**Saccharomyces cerevisiae Defective in cullin neddylation protein 1 (DCN1)**

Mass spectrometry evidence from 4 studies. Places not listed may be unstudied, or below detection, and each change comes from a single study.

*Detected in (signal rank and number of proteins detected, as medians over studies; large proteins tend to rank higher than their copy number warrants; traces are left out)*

  cultured cells — rank 2800 of 4300 (2 studies, 2600 to 2900)

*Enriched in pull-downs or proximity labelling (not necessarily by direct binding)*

  ALFA-tagged Lcb1 pull-down vs untagged control pull-down, in anti-ALFA pull-downs from Saccharomyces cerevisiae cells: 5.2× (n=3)

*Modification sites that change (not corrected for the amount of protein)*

  S12 phosphorylation (Q12395): starvation vs exponential growth, in Saccharomyces cerevisiae BY4741 cells: 7.9× higher (n=2)